BCL7A – B-cell CLL/lymphoma 7 protein family member A, Homo sapiens

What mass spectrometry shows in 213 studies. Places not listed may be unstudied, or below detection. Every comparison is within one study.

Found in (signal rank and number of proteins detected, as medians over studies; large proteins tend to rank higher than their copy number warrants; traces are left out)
* Merkel cell carcinoma xenograft tumor (Homo sapiens with Mus musculus)	rank 1200 of 11000 (1 study)
* SEM cells	rank 1300 of 8100 (1 study)
* double-positive cells	rank 1100 of 5800 (1 study)
* neural progenitor cells	rank 1300 of 7300 (3 studies, 1100 to 1500)
* neurons	rank 1100 of 5800 (1 study)
* iPSC-derived dopaminergic neurons	rank 1600 of 8800 (1 study)
* prostate cancer cells	rank 1700 of 9600 (1 study)
* differentiated neural progenitor cells	rank 1600 of 5900 (1 study)
* Jurkat cells	rank 1800 of 6800 (9 studies, middle half 1600 to 2300)
* Mast97 cells	rank 2100 of 8700 (1 study)
* iPSC-derived neurons	rank 1900 of 6900 (3 studies, 1700 to 2400)
* MAST109 cells	rank 2200 of 8700 (1 study)
* SupT1 cells	rank 1200 of 2300 (1 study)
* KCNR cells	rank 2300 of 8700 (1 study)
* LP-1 cells	rank 2300 of 8100 (1 study)
* H460 cells	rank 2100 of 6500 (1 study)
* iPSC-derived neuronal cells	rank 2300 of 7600 (1 study)
* mobilized peripheral blood CD34+ cells	rank 2500 of 8300 (1 study)
* medulloblastoma	rank 2500 of 8200 (1 study)
* medulloblastoma tumor	rank 2500 of 8300 (1 study)
* skin tumor	rank 2300 of 6500 (1 study)
* leukemic stem/progenitor cells	rank 2500 of 7800 (1 study)
* iPSC-derived cardiomyocytes	rank 2700 of 8800 (2 studies, 2600 to 2800)
* SK-N-BE(2) cells	rank 2400 of 6600 (2 studies, 2200 to 2500)
* LGG275 astrocytoma cells	rank 2200 of 5300 (1 study)
* ovarian carcinoma	rank 2000 of 4400 (1 study)
* neuroblastoma cells	rank 1600 of 2700 (2 studies, 1100 to 2100)
* telencephalic organoids	rank 2300 of 5900 (1 study)
* hESC-derived organoids	rank 2600 of 7200 (1 study)
* urothelial cells	rank 2700 of 7500 (1 study)
* MV4-11 cells	rank 2600 of 7000 (4 studies, 1800 to 5900)
* urothelial cells (Homo sapiens with BK polyomavirus)	rank 2700 of 7500 (1 study)
* SH-SY5Y cells	rank 2700 of 7100 (7 studies, 1400 to 4800)
* Ramos cells	rank 2400 of 5500 (4 studies, 1500 to 3000)
* MOLT-4 cells	rank 2400 of 5600 (2 studies, 2400 to 2500)
* Flp-In 293 cells	rank 2800 of 7700 (1 study)
* N/TERT-1 keratinocytes	rank 2700 of 6900 (1 study)
* KM12L4a cells	rank 2500 of 5600 (1 study)
* LPS141 cells	rank 3000 of 8200 (1 study)
* WaGa cells (Homo sapiens with Merkel cell polyomavirus)	rank 2200 of 4200 (1 study)
* iPSC-derived midbrain progenitor cells	rank 2800 of 6700 (1 study)
* HEK293 cells	rank 2900 of 7100 (26 studies, middle half 2100 to 4000)
* SK-N-BE(2) cells (Homo sapiens with Human alphaherpesvirus 3)	rank 2600 of 5600 (1 study)
* 22Rv1 cells	rank 2600 of 5400 (2 studies, 2400 to 2800)
* AML cells	rank 2700 of 6000 (1 study)
* MCF-7 cells	rank 3100 of 7800 (7 studies, 1600 to 5300)
* mesenchymal stem cells	rank 3200 of 7500 (1 study)
* T-ALL cells	rank 3200 of 7500 (1 study)
* OMM2.3 cells	rank 2100 of 3300 (1 study)
* A431 cells	rank 3400 of 8000 (2 studies, 1900 to 4800)
* Kasumi-1 cells	rank 2500 of 4200 (1 study)
* renal proximal tubular epithelial cells (Homo sapiens with BK polyomavirus)	rank 3300 of 7500 (1 study)
* MCF7 and T47D cells	rank 3300 of 7400 (1 study)
* RD cells	rank 2800 of 5100 (1 study)
* K562 cells	rank 3300 of 7300 (9 studies, middle half 2100 to 4400)
* renal proximal tubular epithelial cells	rank 3400 of 7500 (1 study)
* stem cell-derived islets	rank 2700 of 4700 (1 study)
* PC-3 cells	rank 3300 of 7000 (2 studies, 2100 to 4400)
* HEK293T cells	rank 3300 of 7200 (14 studies, middle half 2900 to 4400)
* neural stem cells	rank 3600 of 8400 (2 studies, 710 to 6500)
* RH36 cells	rank 2600 of 4300 (1 study)
* cultured breast cell line	rank 3300 of 6900 (1 study)
* MCF10A cells	rank 3400 of 7200 (3 studies, 1800 to 4900)
* NALM-6 cells	rank 3600 of 8100 (1 study)
* SK-N-BE(2)-C cells	rank 2900 of 4700 (1 study)
* BLM cells	rank 3800 of 7700 (1 study)
* iPSC-derived neural cells	rank 3900 of 8300 (1 study)
* OPM-2 cells	rank 3900 of 8100 (1 study)
* HEK293 Flp-In cells	rank 4000 of 8400 (1 study)
* HSMM-C3 cells	rank 2800 of 4100 (1 study)
* MEL202 R625G-DEG cells	rank 3900 of 7900 (1 study)
* RCC4 cells	rank 3500 of 6300 (1 study)
* DAOY cells	rank 3700 of 7000 (1 study)
* PSN1 cells	rank 4200 of 8900 (1 study)
* cerebral organoids	rank 3700 of 6800 (2 studies, 2800 to 4600)
* T47D cells	rank 3100 of 4800 (1 study)
* induced neurons	rank 3900 of 7600 (3 studies, 2900 to 6700)
* A375 cells	rank 4200 of 9000 (1 study)
* VCaP cells	rank 3800 of 7100 (1 study)
* BT-549 cells	rank 3100 of 4800 (1 study)
* OCI-Ly1 cells	rank 4100 of 7900 (1 study)
* SK-MEL-2 cells	rank 4100 of 8000 (1 study)
* A549 cells	rank 3900 of 7400 (3 studies, 3900 to 5100)
* U1 cells (Homo sapiens with Human immunodeficiency virus 1)	rank 3700 of 6400 (1 study)
* embryoid bodies	rank 3900 of 7200 (1 study)
* HAP1 cells	rank 4000 of 7400 (4 studies, 2400 to 5400)
* MDA-MB-231 cells	rank 3900 of 7200 (2 studies, 1900 to 6000)
* lentoid bodies	rank 4400 of 8700 (1 study)
* colorectal cancer organoids	rank 3700 of 6200 (1 study)
* U937 cells	rank 3800 of 6400 (1 study)
* HFFF-TERT fibroblasts (Homo sapiens with Human betaherpesvirus 5)	rank 4200 of 7800 (1 study)
* KBM-7 cells	rank 4300 of 7500 (1 study)
* embryonic stem cells	rank 4700 of 9300 (2 studies, 4300 to 5200)
* T-REx-293 cells	rank 3600 of 5200 (1 study)
* JeKo-1 cells	rank 3700 of 5500 (1 study)
* NB1 cells	rank 4600 of 8300 (2 studies, 2700 to 6600)
* stem cell-derived cerebral organoids	rank 3800 of 5600 (1 study)
* HCT116 cells	rank 4900 of 9000 (1 study)
* SW480 cells	rank 4600 of 7900 (1 study)
* Huh7 cells	rank 5100 of 9500 (2 studies, 3600 to 6700)
* osteosarcoma cells	rank 4400 of 7100 (1 study)
* CD34+ hematopoietic stem/progenitor cells	rank 4400 of 7000 (1 study)
* GSC456 glioblastoma stem cells	rank 4400 of 7000 (1 study)
* ovarian tumor	rank 5000 of 8900 (1 study)
* RC-K8 cells	rank 4700 of 7800 (1 study)
* choroid plexus organoids	rank 4200 of 6300 (1 study)
* KM12 cells	rank 4500 of 6700 (1 study)
* SW620 cells	rank 4900 of 7900 (1 study)
* RKO cells	rank 4600 of 7000 (1 study)
* SK-MEL-147 cells	rank 4900 of 8000 (1 study)
* THP-1 macrophages	rank 4700 of 7100 (1 study)
* THP-1 macrophages (Homo sapiens with Vaccinia virus)	rank 4700 of 7200 (1 study)
* HUVEC	rank 5200 of 8500 (1 study)
* aortic endothelial cells	rank 5300 of 8600 (1 study)
* MEG-01 cells	rank 4900 of 7400 (1 study)
* Ewing sarcoma cells	rank 4900 of 7300 (1 study)
* HMy2.C1R cells	rank 5100 of 7700 (1 study)
* CD4+ T cells	rank 5100 of 7700 (1 study)
* mammary xenograft tumor (Homo sapiens with Mus musculus)	rank 5200 of 8100 (1 study)
* colon organoids	rank 5100 of 7500 (1 study)
* ARPE-19 cells	rank 5300 of 8300 (1 study)
* brain endothelial cells	rank 5500 of 8500 (1 study)
* 293T cells (Homo sapiens with Severe acute respiratory syndrome coronavirus 2)	rank 5200 of 7600 (1 study)
* Huh7 cells (Homo sapiens with Severe acute respiratory syndrome coronavirus 2)	rank 5300 of 7600 (1 study)
* trophectoderm-like cells	rank 5700 of 8600 (1 study)
* kidney endothelial cells	rank 5700 of 8500 (1 study)
* liver endothelial cells	rank 5800 of 8400 (1 study)
* lung endothelial cells	rank 5800 of 8500 (1 study)
* SK-MEL-28 cells	rank 7100 of 11000 (1 study)

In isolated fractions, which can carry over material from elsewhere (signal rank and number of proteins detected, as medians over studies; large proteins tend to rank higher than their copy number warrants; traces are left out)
* HEK293 cells, nucleoplasm	rank 1200 of 4000 (1 study)

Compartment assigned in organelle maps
* nucleus	NCI-H2009 cells, NCI-H727 cells, iNeurons

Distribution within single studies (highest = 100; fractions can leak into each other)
* haematopoietic and lymphoid cancer cell lines 100, autonomic ganglia cancer cell lines 68, bone cancer cell lines 66, prostate cancer cell lines 66, down to thyroid cancer cells 19
* HCC1187 cells 100, MCF7 cells 79, LCC2 cells 72, HCC1954 cells 66, down to SK-BR-3 cells 45
* SUM185PE cells 100, HCC1599 cells 72, BT-549 cells 72, HCC1937 cells 69, down to HCC2157 cells 54
* embryoid bodies 100, embryonic stem cells 42, foreskin fibroblasts 28
* Jurkat cells 100, HEK293T cells 46, SK-N-AS cells 27, CAL-33 cells 12
* Hep3B cells 100, Huh7 cells 79, PH5CH hepatocytes 79, HuH-6 cells 64, down to HepG2 cells 50
* Jurkat cells 100, LPS141 cells 41, MCF7 cells 33, K562 cells 31, down to NCI-H1975 cells 9
* Hep3B cells 100, Huh7 cells 80, PH5CH cells 78, Huh-6 cells 64, down to HepG2 cells 50
* fractions of neural stem cells: nucleus 100, whole 25, cytosol 10

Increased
* primary human brain astrocytes cultured from healthy cortical tissue; SARS-CoV-2 infection vs mock: 1.4-fold (n=3)
* primary human brain astrocytes cultured from healthy cortical tissue; HIV-1 and SARS-CoV-2 co-infection vs mock: 1.5-fold (n=3)
* embryoid bodies differentiated from human hi12 iPSCs vs human hi12 induced pluripotent stem cells; embryoid bodies vs iPSCs: 2.3-fold (n=3)
* embryoid bodies differentiated from human H9 embryonic stem cells vs human H9 embryonic stem cells; embryoid body differentiation vs undifferentiated stem cells: 2.3-fold (n=3)
* embryoid bodies differentiated from human HS980 embryonic stem cells vs human HS980 embryonic stem cells; embryoid body differentiation vs undifferentiated stem cells: 1.6-fold (n=3)
* human HEK293T cells; chronic heat stress 39 °C for 1 day vs 37 °C, wild type: 1.7-fold (n=3)
* human HEK293T cells; cPDS vs untreated: 1.5-fold (n=5)
* CD34-positive hematopoietic stem cells from mobilized peripheral blood of healthy donors, expanded in vitro; 14 days on 2D polystyrene vs day 0: 2-fold (n=4)
* CD34-positive hematopoietic stem cells from mobilized peripheral blood of healthy donors, expanded in vitro; 14 days on 3D PDMS scaffolds vs day 0: 2-fold (n=4)
* H9 human embryonic stem cells differentiating into induced neurons by NGN2 induction; day 1 vs day 0 of neuronal differentiation: 1.9-fold (n=2)
* H9 human embryonic stem cells differentiating into induced neurons by NGN2 induction; day 2 vs day 0 of neuronal differentiation: 2-fold (n=2)
* H9 human embryonic stem cells differentiating into induced neurons by NGN2 induction; day 4 vs day 0 of neuronal differentiation: 2.4-fold (n=2)
* H9 human embryonic stem cells differentiating into induced neurons by NGN2 induction; day 6 vs day 0 of neuronal differentiation: 3.1-fold (n=2); this study has 3 more such comparisons
* human Ff-I01 iPSCs differentiated into hepatocyte-like cells in 2D culture; day 7 of differentiation vs day 0 iPSCs: 2-fold (n=3)
* human Ff-I01 iPSCs differentiated into hepatocyte-like cells in 2D culture; day 9 of differentiation vs day 0 iPSCs: 2-fold (n=3)
* human Ff-I01 iPSCs differentiated into hepatocyte-like cells in 2D culture; day 11 of differentiation vs day 0 iPSCs: 2.2-fold (n=3)
* human Ff-I01 iPSCs differentiated into hepatocyte-like cells in 2D culture; day 13 of differentiation vs day 0 iPSCs: 1.9-fold (n=3)
* human Ff-I01 iPSCs differentiated into hepatocyte-like cells in 2D culture; day 17 of differentiation vs day 0 iPSCs: 1.9-fold (n=2)
* immortalized human KM155C25 skeletal muscle satellite cells; differentiation day 1 (24 h) vs proliferating myoblasts (day -1): 1.4-fold (n=3)
* immortalized human KM155C25 skeletal muscle satellite cells; differentiation day 2 (48 h) vs proliferating myoblasts (day -1): 1.6-fold (n=3)
* early-stage non-small cell lung cancer tumours; squamous cell carcinoma vs adenocarcinoma: 1.3-fold (n=32)
* early-stage non-small cell lung cancer tumours; large cell neuroendocrine carcinoma vs adenocarcinoma: 1.6-fold (n=10)
* human pluripotent stem cells differentiating into cerebral organoids; 4 days vs 0 min of differentiation: 1.8-fold (n=4)
* human pluripotent stem cells differentiating into cerebral organoids; 8 days vs 0 min of differentiation: 2-fold (n=4)

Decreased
* primary B cells isolated from human peripheral blood and cultured; EBV infection (2 days) vs uninfected: 1.3-fold (n=3)
* primary B cells isolated from human peripheral blood and cultured; EBV infection (4 days) vs uninfected: 1.7-fold (n=3)
* primary B cells isolated from human peripheral blood and cultured; EBV infection (7 days) vs uninfected: 1.9-fold (n=3)
* primary B cells isolated from human peripheral blood and cultured; EBV infection (14 days) vs uninfected: 2.3-fold (n=3)
* primary B cells isolated from human peripheral blood and cultured; EBV infection (28 days) vs uninfected: 3-fold (n=3)
* human BT474 breast cancer cells; 20 µM E2 vs untreated: 1.8-fold (n=4)
* human Calu-3 lung adenocarcinoma cells; ancestral SARS-CoV-2 (7 days) vs not infected: 1.3-fold (n=3)
* human GSC456 glioblastoma stem cells; YRDC knockdown vs control knockdown, both in high threonine medium: 1.4-fold (n=4)
* human HCT116 cells with auxin-inducible degron-tagged UPF1; auxin-induced UPF1 depletion (24 h) vs DMSO: 1.6-fold (n=4)
* human H9 embryonic stem cell-derived induced neurons at day 20 of differentiation; ATG12 knockout vs wild type: 1.4-fold (n=4)
* human MCF7 breast cancer cells; tamoxifen-resistant (TAMR) cells with 4-hydroxytamoxifen vs parental cells in normal medium: 1.8-fold (n=3)
* human MDA-MB-231 breast cancer cells; palbociclib (7 days) vs DMSO, in serum-containing medium: 1.4-fold (n=2)
* human MDA-MB-231 breast cancer cells; palbociclib (7 days) vs DMSO, serum-free medium for the last 24 h: 1.4-fold (n=3)
* pancreatic cells differentiated in vitro from human embryonic stem cell line HUES8; day 59 duct-like organoids vs day 13 pancreatic progenitors: 1.5-fold (n=3)
* human PaTu-8902 pancreatic cancer cells; 5 uM brequinar (7 days) vs DMSO: 1.6-fold (n=3)
* human ReNcell neural stem cells differentiated into neurons; day 18 vs day 0 of neuronal induction, 2D culture: 2.2-fold (n=2)
* human ReNcell neural stem cells differentiated into neurons; day 18 vs day 0 of neuronal induction, 3D culture: 2.4-fold (n=2)
* human SH-SY5Y neuroblastoma cells; FT671 vs DMSO, undifferentiated: 1.7-fold (n=3)
* PMA-differentiated human THP-1 macrophages vs human THP-1 cells; PMA-differentiated M0 macrophages vs undifferentiated THP-1 monocytes: quantified only in THP-1 monocytes (n=3)
* human naive pluripotent stem cells differentiated in 2D culture toward trophectoderm; 2% DMSO vs N2B27 medium without DMSO: 1.5-fold

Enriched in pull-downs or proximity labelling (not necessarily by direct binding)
* BioID streptavidin pull-downs of BirA*-GR from human Flp-In T-REx 293 cells vs streptavidin pull-downs of BirA* control from human Flp-In T-REx 293 cells; BirA*-GR pull-down vs BirA* alone, both with dexamethasone: quantified only in GR Dex (n=2)
* pull-downs from human HBL-1 DLBCL cells; anti-BCL7A pull-down vs IgG pull-down, cells with wild-type BCL7A: 230-fold (n=2)
* pull-downs from human HBL-1 DLBCL cells; anti-BCL7A pull-down vs IgG pull-down, cells with mutant BCL7A: 2500-fold (n=2)
* APEX proximity-labelling streptavidin pull-downs from human HEK293 cells expressing mu-opioid receptor; EYA4-APEX vs cytosolic APEX: 9.6-fold (n=3)
* streptavidin pull-downs from human HEK293T cells transiently expressing BirA* fusion proteins; BirA*-LSD1 pull-down vs BirA*-NLS: quantified only in LSD1 bait (n=3)
* immunoprecipitates from human HEK293T cells; anti-GFP vs anti-IgG pull-down, cells expressing mRFP-Q74 and GFP: quantified only in anti-GFP, Q74+GFP (n=3)
* immunoprecipitates from human HEK293T cells; anti-GFP vs anti-IgG pull-down, cells expressing mRFP-Q74 and GFP-SPP: quantified only in anti-GFP, Q74+SPP (n=3)
* streptavidin pull-downs from human HEK293T cells expressing miniTurbo; G4PID pull-down vs miniTurbo alone: quantified only in G4PID (n=3)
* nuclear extracts of human embryonic stem cell-derived retinal pigmented epithelium (hES-RPE) cells; BRG1 immunoprecipitation vs IgG control: quantified only in BRG1 IP (n=3)
* co-immunoprecipitations from nuclear fractions of human LNCaP-AR cells; anti-BAF155 pull-down vs rabbit IgG control: quantified only in BAF155 LNCaP-AR (n=2)
* co-immunoprecipitations from nuclear fractions of human NCI-H660 cells; anti-BAF155 pull-down vs rabbit IgG control: quantified only in BAF155 H660 (n=3)

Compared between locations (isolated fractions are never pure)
* Homo sapiens cultured cells; nucleus vs cytoplasm in mock-infected cells: 15-fold higher (n=4)
* Homo sapiens HEK293F cells; nuclear fraction vs cytoplasmic fraction: quantified only in nucleus input (n=4)
* human neural stem cells; nucleus vs whole cell input: 3.9-fold higher (n=4)
* human neural stem cells; nucleus vs cytosol: 9.5-fold higher (n=4)
* Homo sapiens; hSYN1::dTomato+ neurons vs SOX2::EGFP+ progenitors at day 90: 1.3-fold higher (n=3)

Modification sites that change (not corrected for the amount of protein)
* K196 acetylation (Q4VC05): human HAP1 cells; MS-275 (3 µM, 24 h) vs untreated: 1.8-fold higher (n=3)
* K196 acetylation (Q4VC05): human HAP1 cells; HDAC2 knockout with catalytically inactive HDAC2 vs wild type: 2-fold higher (n=3)
* K27 ubiquitination (diGly remnant on lysine) (Q4VC05): human SH-SY5Y cells; CCNF knockout vs wild type: 1.5-fold higher (n=4)
* S110 phosphorylation (Q4VC05): human BL-2 Burkitt lymphoma cells; rapamycin vs DMSO, both with anti-IgM: 1.7-fold higher (n=2)
* S114 phosphorylation (Q4VC05): human OVCAR5 ovarian cancer cells; cisplatin for 24 h vs untreated, V5-CT45 cells: quantified only in CT45 cisplatin 24h (n=4)
* S114 phosphorylation (Q4VC05): human pluripotent stem cells differentiating into cerebral organoids; 4 days vs 0 min of differentiation: 1.7-fold higher (n=4)
* S114 phosphorylation (Q4VC05): human pluripotent stem cells differentiating into cerebral organoids; 8 days vs 0 min of differentiation: 2.1-fold higher (n=4)
* S207 phosphorylation (Q4VC05): human D425 medulloblastoma cells; Prostetin (250 nM, 1 h) vs DMSO, both stimulated with bFGF: 1.6-fold lower (n=3)
* S207 phosphorylation (Q4VC05): human RPE1 epithelial cells; DYRK1B-SFB overexpression (doxycycline, 36 h) vs DYRK1B control line: 1.4-fold higher (n=2)